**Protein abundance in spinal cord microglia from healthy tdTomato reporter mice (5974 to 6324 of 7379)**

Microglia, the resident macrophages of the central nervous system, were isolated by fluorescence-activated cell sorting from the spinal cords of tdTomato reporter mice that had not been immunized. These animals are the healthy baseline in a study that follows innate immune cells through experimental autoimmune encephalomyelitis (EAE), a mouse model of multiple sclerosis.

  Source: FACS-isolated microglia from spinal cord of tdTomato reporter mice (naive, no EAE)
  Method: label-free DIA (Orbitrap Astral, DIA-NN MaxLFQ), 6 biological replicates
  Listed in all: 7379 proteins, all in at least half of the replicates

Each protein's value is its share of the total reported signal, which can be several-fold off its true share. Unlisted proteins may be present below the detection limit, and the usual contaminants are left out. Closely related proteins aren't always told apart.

Cep78 (Centrosomal protein of 78 kDa): 1.5 ppm; Sumf2 (Inactive C-alpha-formylglycine-generating enzyme 2): 1.5 ppm; Enpp5 (Ectonucleotide pyrophosphatase/phosphodiesterase family member 5): 1.5 ppm; Spidr (DNA repair-scaffolding protein): 1.5 ppm; Rad17 (Cell cycle checkpoint protein RAD17): 1.5 ppm; Sncb (Beta-synuclein): 1.5 ppm; Cass4 (Cas scaffolding protein family member 4): 1.5 ppm; Meaf6 (Chromatin modification-related protein MEAF6): 1.5 ppm; Peds1 (Plasmanylethanolamine desaturase 1): 1.5 ppm.
Ears2 (Nondiscriminating glutamyl-tRNA synthetase EARS2, mitochondrial): 1.5 ppm; Cacul1 (CDK2-associated and cullin domain-containing protein 1): 1.5 ppm; Galt (Galactose-1-phosphate uridylyltransferase): 1.4 ppm; Telo2 (Telomere length regulation protein TEL2 homolog): 1.4 ppm; Usp38 (Ubiquitin carboxyl-terminal hydrolase 38): 1.4 ppm; L3hypdh (Trans-L-3-hydroxyproline dehydratase): 1.4 ppm; Nr1h2 (Oxysterols receptor LXR-beta): 1.4 ppm; Mrpl40 (Large ribosomal subunit protein mL40): 1.4 ppm; Zc3h3 (Zinc finger CCCH domain-containing protein 3): 1.4 ppm.
Tifab (TRAF-interacting protein with FHA domain-containing protein B): 1.4 ppm; Malsu1 (Mitochondrial assembly of ribosomal large subunit protein 1): 1.4 ppm; Lrrc8d (Volume-regulated anion channel subunit LRRC8D): 1.4 ppm; Itprip (Inositol 1,4,5-trisphosphate receptor-interacting protein): 1.4 ppm; Cnep1r1 (Nuclear envelope phosphatase-regulatory subunit 1): 1.4 ppm; Abhd17a (Alpha/beta hydrolase domain-containing protein 17A): 1.4 ppm; Eri1 (3'-5' exoribonuclease 1): 1.4 ppm; Nufip2 (FMR1-interacting protein NUFIP2): 1.4 ppm; Crmp1 (Dihydropyrimidinase-related protein 1): 1.4 ppm.
Nme4 (Nucleoside diphosphate kinase, mitochondrial): 1.4 ppm; Aida (Axin interactor, dorsalization-associated protein): 1.4 ppm; Q3TTL0 (Uncharacterized protein C3orf38 homolog): 1.4 ppm; Ube2l6 (Ubiquitin/ISG15-conjugating enzyme E2 L6): 1.4 ppm; Top3a (DNA topoisomerase 3-alpha): 1.4 ppm; Tmem222 (Transmembrane protein 222): 1.4 ppm; Nat9 (Alpha/beta-tubulin-N-acetyltransferase 9): 1.4 ppm; Clu (Clusterin): 1.4 ppm; Spag7 (Sperm-associated antigen 7): 1.4 ppm.
Als2 (Alsin): 1.4 ppm; Napb (Beta-soluble NSF attachment protein): 1.4 ppm; Supt7l (STAGA complex 65 subunit gamma): 1.4 ppm; Chpt1 (Cholinephosphotransferase 1): 1.4 ppm; Map4k3 (Mitogen-activated protein kinase kinase kinase kinase 3): 1.4 ppm; Slc25a23 (Mitochondrial adenyl nucleotide antiporter SLC25A23): 1.4 ppm; Apbb2 (Amyloid beta precursor protein binding family B member 2): 1.4 ppm; Fan1 (Fanconi-associated nuclease 1): 1.4 ppm; Dvl2 (Segment polarity protein dishevelled homolog DVL-2): 1.4 ppm.
Gstm4 (Glutathione S-transferase Mu 4): 1.4 ppm; Aggf1 (Angiogenic factor with G patch and FHA domains 1): 1.4 ppm; Usp32 (Ubiquitin carboxyl-terminal hydrolase 32): 1.4 ppm; Aamdc (Mth938 domain-containing protein): 1.4 ppm; Afg2b (ATPase family gene 2 protein homolog B): 1.4 ppm; Isca1 (Iron-sulfur cluster assembly 1 homolog, mitochondrial): 1.4 ppm; Zng1 (Zinc-regulated GTPase metalloprotein activator 1): 1.4 ppm; Trim27 (Zinc finger protein RFP): 1.4 ppm; Elf1 (ETS-related transcription factor Elf-1): 1.4 ppm.
Ocrl (Inositol polyphosphate 5-phosphatase OCRL): 1.4 ppm; Slc35b3 (Adenosine 3'-phospho 5'-phosphosulfate transporter 2): 1.4 ppm; Tspan2 (Tetraspanin-2): 1.4 ppm; Slc40a1 (Ferroportin): 1.4 ppm; Rgl2 (Ral guanine nucleotide dissociation stimulator-like 2): 1.4 ppm; Focad (Focadhesin): 1.4 ppm; Spock2 (Testican-2): 1.4 ppm; Rnf180 (E3 ubiquitin-protein ligase RNF180): 1.4 ppm; Foxk2 (Forkhead box protein K2): 1.4 ppm.
Plcb1 (1-phosphatidylinositol 4,5-bisphosphate phosphodiesterase beta-1): 1.3 ppm; Hdac10 (Polyamine deacetylase HDAC10): 1.3 ppm; Asf1a (Histone chaperone ASF1A): 1.3 ppm; Mvb12a (Multivesicular body subunit 12A): 1.3 ppm; Ogfod3 (2-oxoglutarate and iron-dependent oxygenase domain-containing protein 3): 1.3 ppm; Gnai1 (Guanine nucleotide-binding protein G(i) subunit alpha-1): 1.3 ppm; Srfbp1 (Serum response factor-binding protein 1): 1.3 ppm; Padi4 (Protein-arginine deiminase type-4): 1.3 ppm; Cd72 (B-cell differentiation antigen CD72): 1.3 ppm.
Cdan1 (Codanin-1): 1.3 ppm; Kbtbd11 (Kelch repeat and BTB domain-containing protein 11): 1.3 ppm; Cbll1 (E3 ubiquitin-protein ligase Hakai): 1.3 ppm; Tmem87b (Transmembrane protein 87B): 1.3 ppm; Inpp5a (Inositol polyphosphate-5-phosphatase A): 1.3 ppm; Ints12 (Integrator complex subunit 12): 1.3 ppm; Rrp7a (Ribosomal RNA-processing protein 7 homolog A): 1.3 ppm; Hmbox1 (Homeobox-containing protein 1): 1.3 ppm; Rab28 (Ras-related protein Rab-28): 1.3 ppm.
Cxxc5 (CXXC-type zinc finger protein 5): 1.3 ppm; Nfkbie (NF-kappa-B inhibitor epsilon): 1.3 ppm; Msl2 (E3 ubiquitin-protein ligase MSL2): 1.3 ppm; Sft2d3 (Vesicle transport protein SFT2C): 1.3 ppm; Pusl1 (tRNA pseudouridine synthase-like 1): 1.3 ppm; P01631 (Ig kappa chain V-II region 26-10): 1.3 ppm; Fnip1 (Folliculin-interacting protein 1): 1.3 ppm; Rad54l2 (Helicase ARIP4): 1.3 ppm; Mlxipl (Carbohydrate-responsive element-binding protein): 1.3 ppm.
Ptafr (Platelet-activating factor receptor): 1.3 ppm; Znf431 (Zinc finger protein 431): 1.3 ppm; Mrps15 (Small ribosomal subunit protein uS15m): 1.3 ppm; Carmil1 (F-actin-uncapping protein LRRC16A): 1.3 ppm; E2f4 (Transcription factor E2F4): 1.3 ppm; Rnf25 (E3 ubiquitin-protein ligase RNF25): 1.3 ppm; Calcoco1 (Calcium-binding and coiled-coil domain-containing protein 1): 1.3 ppm; Snx24 (Sorting nexin-24): 1.3 ppm; Nudt4 (Diphosphoinositol polyphosphate phosphohydrolase 2): 1.3 ppm.
Igsf8 (Immunoglobulin superfamily member 8): 1.3 ppm; Mff (Mitochondrial fission factor): 1.3 ppm; Slc46a3 (Lysosomal proton-coupled steroid conjugate and bile acid symporter SLC46A3): 1.3 ppm; Tysnd1 (Peroxisomal leader peptide-processing protease): 1.3 ppm; Wwc2 (Protein WWC2): 1.3 ppm; Nectin2 (Nectin-2): 1.3 ppm; Peli1 (E3 ubiquitin-protein ligase pellino homolog 1): 1.3 ppm; Adam23 (Disintegrin and metalloproteinase domain-containing protein 23): 1.3 ppm; Gtpbp10 (GTP-binding protein 10): 1.3 ppm.
Pars2 (Probable proline--tRNA ligase, mitochondrial): 1.3 ppm; Inpp5j (Phosphatidylinositol 4,5-bisphosphate 5-phosphatase A): 1.3 ppm; Ikbkg (NF-kappa-B essential modulator): 1.3 ppm; Plg (Plasminogen): 1.3 ppm; Adam22 (Disintegrin and metalloproteinase domain-containing protein 22): 1.3 ppm; Ecsit (Evolutionarily conserved signaling intermediate in Toll pathway, mitochondrial): 1.3 ppm; Plxnc1 (Plexin-C1): 1.3 ppm; Dgcr8 (Microprocessor complex subunit DGCR8): 1.3 ppm; Plekhm1 (Pleckstrin homology domain-containing family M member 1): 1.3 ppm.
Deptor (DEP domain-containing mTOR-interacting protein): 1.3 ppm; Rubcnl (Protein associated with UVRAG as autophagy enhancer): 1.3 ppm; Amz2 (Archaemetzincin-2): 1.3 ppm; Slc25a44 (Solute carrier family 25 member 44): 1.3 ppm; Ric1 (Guanine nucleotide exchange factor subunit RIC1): 1.3 ppm; Ubr7 (Putative E3 ubiquitin-protein ligase UBR7): 1.3 ppm; Camkk2 (Calcium/calmodulin-dependent protein kinase kinase 2): 1.3 ppm; Nhej1 (Non-homologous end-joining factor 1): 1.3 ppm; Rgl3 (Ral guanine nucleotide dissociation stimulator-like 3): 1.3 ppm.
Fahd1 (Oxaloacetate tautomerase FAHD1, mitochondrial): 1.3 ppm; Tex2 (Testis-expressed protein 2): 1.3 ppm; Svip (Small VCP/p97-interacting protein): 1.3 ppm; Serpinb8 (Serpin B8): 1.3 ppm; Gpn1 (GPN-loop GTPase 1): 1.2 ppm; Syf2 (Pre-mRNA-splicing factor SYF2): 1.2 ppm; Mettl5 (rRNA N(6)-adenosine-methyltransferase METTL5): 1.2 ppm; Morf4l2 (Mortality factor 4-like protein 2): 1.2 ppm; Samd8 (Sphingomyelin synthase-related protein 1): 1.2 ppm.
Tmem38b (Trimeric intracellular cation channel type B): 1.2 ppm; Ca3 (Carbonic anhydrase 3): 1.2 ppm; C1galt1 (Glycoprotein-N-acetylgalactosamine 3-beta-galactosyltransferase 1): 1.2 ppm; Ppfibp1 (Liprin-beta-1): 1.2 ppm; Tlr4 (Toll-like receptor 4): 1.2 ppm; Secisbp2l (Selenocysteine insertion sequence-binding protein 2-like): 1.2 ppm; Ube2f (NEDD8-conjugating enzyme UBE2F): 1.2 ppm; C2cd2 (C2 domain-containing protein 2): 1.2 ppm; Usb1 (U6 snRNA phosphodiesterase 1): 1.2 ppm.
Gdpgp1 (GDP-D-glucose phosphorylase 1): 1.2 ppm; Jmjd7 (Bifunctional peptidase and (3S)-lysyl hydroxylase Jmjd7): 1.2 ppm; Slc14a1 (Urea transporter 1): 1.2 ppm; Rnaseh2c (Ribonuclease H2 subunit C): 1.2 ppm; Pcp4 (Calmodulin regulator protein PCP4): 1.2 ppm; Nfya (Nuclear transcription factor Y subunit alpha): 1.2 ppm; Yaf2 (YY1-associated factor 2): 1.2 ppm; Rabepk (Rab9 effector protein with kelch motifs): 1.2 ppm; Nuak1 (NUAK family SNF1-like kinase 1): 1.2 ppm.
Cetn3 (Centrin-3): 1.2 ppm; Pik3r2 (Phosphatidylinositol 3-kinase regulatory subunit beta): 1.2 ppm; Arl6 (ADP-ribosylation factor-like protein 6): 1.2 ppm; Med7 (Mediator of RNA polymerase II transcription subunit 7): 1.2 ppm; Csf3r (Granulocyte colony-stimulating factor receptor): 1.2 ppm; Dus2 (tRNA-dihydrouridine(20) synthase [NAD(P)+]-like): 1.2 ppm; Fggy (FGGY carbohydrate kinase domain-containing protein): 1.2 ppm; Mrtfb (Myocardin-related transcription factor B): 1.2 ppm; Serpina1d (Alpha-1-antitrypsin 1-4): 1.2 ppm.
Hus1 (Checkpoint protein HUS1): 1.2 ppm; Hkdc1 (Hexokinase HKDC1): 1.2 ppm; Nprl2 (GATOR1 complex protein NPRL2): 1.2 ppm; Tssc4 (U5 small nuclear ribonucleoprotein TSSC4): 1.2 ppm; Selenon (Selenoprotein N): 1.2 ppm; Lipt2 (Octanoyl-[acyl-carrier-protein]:protein N-octanoyltransferase LIPT2, mitochondrial): 1.2 ppm; Zfp26 (Zinc finger protein 26): 1.2 ppm; Ccpg1 (Cell cycle progression protein 1): 1.2 ppm; Tmem147 (BOS complex subunit TMEM147): 1.2 ppm.
Pop7 (Ribonuclease P protein subunit p20): 1.2 ppm; Wipi1 (WD repeat domain phosphoinositide-interacting protein 1): 1.2 ppm; Abcb1b (ATP-dependent translocase ABCB1): 1.2 ppm; Dennd11 (DENN domain-containing protein 11): 1.2 ppm; Mapda (N6-Methyl-AMP deaminase): 1.2 ppm; Spop (Speckle-type POZ protein): 1.2 ppm; Coa7 (Cytochrome c oxidase assembly factor 7): 1.2 ppm; Chmp1b2 (Charged multivesicular body protein 1B2): 1.2 ppm; Cyb561d1 (Probable transmembrane reductase CYB561D1): 1.2 ppm.
Tlr1 (Toll-like receptor 1): 1.2 ppm; Tmem129 (E3 ubiquitin-protein ligase TM129): 1.2 ppm; Dop1a (Protein DOP1A): 1.2 ppm; Znhit6 (Box C/D snoRNA protein 1): 1.2 ppm; Serac1 (Protein SERAC1): 1.2 ppm; Atg2a (Autophagy-related protein 2 homolog A): 1.2 ppm; Dmac2l (ATP synthase subunit s, mitochondrial): 1.2 ppm; Gpat4 (Glycerol-3-phosphate acyltransferase 4): 1.2 ppm; Orai2 (Protein orai-2): 1.2 ppm.
Cuedc2 (CUE domain-containing protein 2): 1.2 ppm; Gkap1 (G kinase-anchoring protein 1): 1.2 ppm; Spats2 (Spermatogenesis-associated serine-rich protein 2): 1.2 ppm; Kat14 (Cysteine-rich protein 2-binding protein): 1.2 ppm; Eepd1 (Endonuclease/exonuclease/phosphatase family domain-containing protein 1): 1.2 ppm; Kiaa0513 (Uncharacterized protein KIAA0513): 1.2 ppm; Atpaf2 (ATP synthase mitochondrial F1 complex assembly factor 2): 1.2 ppm; Ctu1 (Cytoplasmic tRNA 2-thiolation protein 1): 1.2 ppm; Bloc1s1 (Biogenesis of lysosome-related organelles complex 1 subunit 1): 1.2 ppm.
Shpk (Sedoheptulokinase): 1.2 ppm; Sirt5 (NAD-dependent protein deacylase sirtuin-5, mitochondrial): 1.2 ppm; Brd8 (Bromodomain-containing protein 8): 1.1 ppm; Zfp292 (Zinc finger protein 292): 1.1 ppm; Arl2bp (ADP-ribosylation factor-like protein 2-binding protein): 1.1 ppm; Tsc22d4 (TSC22 domain family protein 4): 1.1 ppm; Znf639 (Zinc finger protein 639): 1.1 ppm; Luzp1 (Leucine zipper protein 1): 1.1 ppm; Ice2 (Little elongation complex subunit 2): 1.1 ppm.
Golga1 (Golgin subfamily A member 1): 1.1 ppm; Uimc1 (BRCA1-A complex subunit RAP80): 1.1 ppm; Tmem50b (Transmembrane protein 50B): 1.1 ppm; Lin9 (Protein lin-9 homolog): 1.1 ppm; Speg (Striated muscle-specific serine/threonine-protein kinase): 1.1 ppm; Slc25a40 (Mitochondrial glutathione transporter SLC25A40): 1.1 ppm; P3h1 (Prolyl 3-hydroxylase 1): 1.1 ppm; Sp2 (Transcription factor Sp2): 1.1 ppm; Q9D7E4 (UPF0449 protein C19orf25 homolog): 1.1 ppm.
Rlim (E3 ubiquitin-protein ligase RLIM): 1.1 ppm; Abhd17b (Alpha/beta hydrolase domain-containing protein 17B): 1.1 ppm; Zkscan3 (Zinc finger protein with KRAB and SCAN domains 3): 1.1 ppm; Septin4 (Septin-4): 1.1 ppm; Tmem177 (Transmembrane protein 177): 1.1 ppm; Selenok (Selenoprotein K): 1.1 ppm; Dda1 (DET1- and DDB1-associated protein 1): 1.1 ppm; Itgb1bp1 (Integrin beta-1-binding protein 1): 1.1 ppm; Clk2 (Dual specificity protein kinase CLK2): 1.1 ppm.
Dpcd (Protein DPCD): 1.1 ppm; Zdhhc21 (Palmitoyltransferase ZDHHC21): 1.1 ppm; Timm8b (Mitochondrial import inner membrane translocase subunit Tim8 B): 1.1 ppm; Cpeb4 (Cytoplasmic polyadenylation element-binding protein 4): 1.1 ppm; Sdr9c7 (Short-chain dehydrogenase/reductase family 9C member 7): 1.1 ppm; Gramd1a (Protein Aster-A): 1.1 ppm; Trpc4ap (Short transient receptor potential channel 4-associated protein): 1.1 ppm; Foxp1 (Forkhead box protein P1): 1.1 ppm; Xiap (E3 ubiquitin-protein ligase XIAP): 1.1 ppm.
Plxna4 (Plexin-A4): 1.1 ppm; Wrap73 (WD repeat-containing protein WRAP73): 1.1 ppm; Serpinb1b (Leukocyte elastase inhibitor B): 1.1 ppm; Itpkc (Inositol-trisphosphate 3-kinase C): 1.1 ppm; Fchsd1 (F-BAR and double SH3 domains protein 1): 1.1 ppm; Ttf2 (Transcription termination factor 2): 1.1 ppm; Fbxo33 (F-box only protein 33): 1.1 ppm; Ankrd46 (Ankyrin repeat domain-containing protein 46): 1.1 ppm; Q9CRW3 (UPF0538 protein C2orf76 homolog): 1.1 ppm.
Tnks1bp1 (182 kDa tankyrase-1-binding protein): 1.1 ppm; Actr3b (Actin-related protein 3B): 1.1 ppm; Senp8 (Sentrin-specific protease 8): 1.1 ppm; Ndrg4 (Protein NDRG4): 1.1 ppm; Fam32a (Protein FAM32A): 1.1 ppm; Ces1c (Carboxylesterase 1C): 1.1 ppm; Nudt7 (Peroxisomal coenzyme A diphosphatase NUDT7): 1.1 ppm; Znf668 (Zinc finger protein 668): 1.1 ppm; Znf830 (Zinc finger protein 830): 1.1 ppm.
Haus4 (HAUS augmin-like complex subunit 4): 1.1 ppm; Depdc5 (GATOR1 complex protein DEPDC5): 1.1 ppm; Ptprz1 (Receptor-type tyrosine-protein phosphatase zeta): 1.1 ppm; Nfix (Nuclear factor 1 X-type): 1.1 ppm; Nsun6 (tRNA (cytosine(72)-C(5))-methyltransferase NSUN6): 1.1 ppm; Cdc34 (Ubiquitin-conjugating enzyme E2 R1): 1.1 ppm; Zcchc17 (Zinc finger CCHC domain-containing protein 17): 1.1 ppm; Disc1 (Disrupted in schizophrenia 1 homolog): 1.1 ppm; Adprm (Manganese-dependent ADP-ribose/CDP-alcohol diphosphatase): 1.1 ppm.
Taf9 (Transcription initiation factor TFIID subunit 9): 1.1 ppm; Q8BGC1 (UPF0489 protein C5orf22 homolog): 1.1 ppm; Csgalnact2 (Chondroitin sulfate N-acetylgalactosaminyltransferase 2): 1.1 ppm; Mfsd12 (Major facilitator superfamily domain-containing protein 12): 1.1 ppm; Borcs5 (BLOC-1-related complex subunit 5): 1 ppm; Zfyve16 (Zinc finger FYVE domain-containing protein 16): 1 ppm; Fxn (Frataxin, mitochondrial): 1 ppm; Cisd3 (CDGSH iron-sulfur domain-containing protein 3, mitochondrial): 1 ppm; Yes1 (Tyrosine-protein kinase Yes): 1 ppm.
Tma16 (Translation machinery-associated protein 16): 1 ppm; Pcmtd2 (Protein-L-isoaspartate O-methyltransferase domain-containing protein 2): 1 ppm; Mansc1 (MANSC domain-containing protein 1): 1 ppm; Akap7 (A-kinase anchor protein 7 isoform gamma): 1 ppm; Drosha (Ribonuclease 3): 1 ppm; Micu3 (Calcium uptake protein 3, mitochondrial): 1 ppm; Eny2 (Transcription and mRNA export factor ENY2): 1 ppm; Scai (Protein SCAI): 1 ppm; Mfsd8 (Major facilitator superfamily domain-containing protein 8): 1 ppm.
Fam234a (Protein FAM234A): 1 ppm; Scmh1 (Polycomb protein SCMH1): 1 ppm; Rbm43 (RNA-binding protein 43): 1 ppm; Pex26 (Peroxisome assembly protein 26): 1 ppm; Arhgap24 (Rho GTPase-activating protein 24): 1 ppm; Nudt19 (Acyl-coenzyme A diphosphatase NUDT19): 1 ppm; Dnajc17 (DnaJ homolog subfamily C member 17): 1 ppm; Hif1an (Hypoxia-inducible factor 1-alpha inhibitor): 1 ppm; Arpp19 (cAMP-regulated phosphoprotein 19): 1 ppm.
Dipk1a (Divergent protein kinase domain 1A): 1 ppm; Slc1a4 (Neutral amino acid transporter A): 1 ppm; Ubac1 (Ubiquitin-associated domain-containing protein 1): 1 ppm; Rabgap1l (Rab GTPase-activating protein 1-like): 1 ppm; Synj2 (Synaptojanin-2): 1 ppm; Wdhd1 (WD repeat and HMG-box DNA-binding protein 1): 1 ppm; Cep128 (Centrosomal protein of 128 kDa): 1 ppm; Ttl (Tubulin--tyrosine ligase): 1 ppm; Ndufaf5 (Arginine-hydroxylase NDUFAF5, mitochondrial): 1 ppm.
Mtfr1l (Mitochondrial fission regulator 1-like): 1 ppm; Map1a (Microtubule-associated protein 1A): 1 ppm; Shkbp1 (SH3KBP1-binding protein 1): 1 ppm; Stk16 (Serine/threonine-protein kinase 16): 1 ppm; Cptp (Ceramide-1-phosphate transfer protein): 0.99 ppm; Cldnd1 (Claudin domain-containing protein 1): 0.99 ppm; Bcl2a1 (Bcl-2-related protein A1): 0.99 ppm; Topors (E3 ubiquitin-protein ligase Topors): 0.99 ppm; Nod1 (Nucleotide-binding oligomerization domain-containing protein 1): 0.99 ppm.
Tmem141 (Transmembrane protein 141): 0.99 ppm; Snupn (Snurportin-1): 0.99 ppm; Dgke (Diacylglycerol kinase epsilon): 0.99 ppm; Gps2 (G protein pathway suppressor 2): 0.99 ppm; Nckap1 (Nck-associated protein 1): 0.99 ppm; Nav1 (Neuron navigator 1): 0.98 ppm; Tcp11l2 (T-complex protein 11-like protein 2): 0.98 ppm; Abca3 (Phospholipid-transporting ATPase ABCA3): 0.98 ppm; Znf728 (Zinc finger protein 728): 0.98 ppm.
Gtf2e2 (General transcription factor IIE subunit 2): 0.98 ppm; Ak4 (Adenylate kinase 4, mitochondrial): 0.97 ppm; Tdp2 (Tyrosyl-DNA phosphodiesterase 2): 0.97 ppm; Erg28 (Ergosterol biosynthetic protein 28 homolog): 0.97 ppm; Dcp2 (m7GpppN-mRNA hydrolase): 0.97 ppm; Cpsf4 (Cleavage and polyadenylation specificity factor subunit 4): 0.97 ppm; Timm9 (Mitochondrial import inner membrane translocase subunit Tim9): 0.97 ppm; Ppp2r5b (Serine/threonine-protein phosphatase 2A 56 kDa regulatory subunit beta isoform): 0.97 ppm; Mrps7 (Small ribosomal subunit protein uS7m): 0.97 ppm.
Fbxl19 (F-box/LRR-repeat protein 19): 0.96 ppm; Rbm42 (RNA-binding protein 42): 0.96 ppm; Myom1 (Myomesin-1): 0.96 ppm; Tmem144 (Transmembrane protein 144): 0.96 ppm; Wac (WW domain-containing adapter protein with coiled-coil): 0.96 ppm; Aasdhppt (L-aminoadipate-semialdehyde dehydrogenase-phosphopantetheinyl transferase): 0.96 ppm; Trmt44 (Probable tRNA (uracil-O(2)-)-methyltransferase): 0.96 ppm; Fdx1 (Adrenodoxin, mitochondrial): 0.96 ppm; Gria2 (Glutamate receptor 2): 0.95 ppm.
Pycr1 (Pyrroline-5-carboxylate reductase 1, mitochondrial): 0.95 ppm; Ccr1 (C-C chemokine receptor type 1): 0.95 ppm; Abhd10 (Palmitoyl-protein thioesterase ABHD10, mitochondrial): 0.95 ppm; Cpa4 (Carboxypeptidase A4): 0.95 ppm; Mapre3 (Microtubule-associated protein RP/EB family member 3): 0.95 ppm; Fmo1 (Flavin-containing monooxygenase 1): 0.94 ppm; Zfp809 (Zinc finger protein 809): 0.94 ppm; Gabpb2 (GA-binding protein subunit beta-2): 0.94 ppm; Nab1 (NGFI-A-binding protein 1): 0.94 ppm.
Secisbp2 (Selenocysteine insertion sequence-binding protein 2): 0.94 ppm; Dnmbp (Dynamin-binding protein): 0.94 ppm; Ssh2 (Protein phosphatase Slingshot homolog 2): 0.94 ppm; Tarbp2 (RISC-loading complex subunit TARBP2): 0.94 ppm; Dcaf12 (DDB1- and CUL4-associated factor 12): 0.94 ppm; Tyw3 (tRNA wybutosine-synthesizing protein 3 homolog): 0.94 ppm; Lrrc8c (Volume-regulated anion channel subunit LRRC8C): 0.93 ppm; Usp2 (Ubiquitin carboxyl-terminal hydrolase 2): 0.93 ppm; Crtc3 (CREB-regulated transcription coactivator 3): 0.93 ppm.